# RPL35 (60S ribosomal protein L35) in Felis catus

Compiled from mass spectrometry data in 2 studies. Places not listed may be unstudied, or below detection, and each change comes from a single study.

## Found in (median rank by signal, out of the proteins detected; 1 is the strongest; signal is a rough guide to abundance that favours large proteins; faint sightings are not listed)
- skeletal muscle | #290 of 2100 (1 study)
- connective tissue | #350 of 1800 (1 study)
- blood serum | #640 of 1600 (1 study)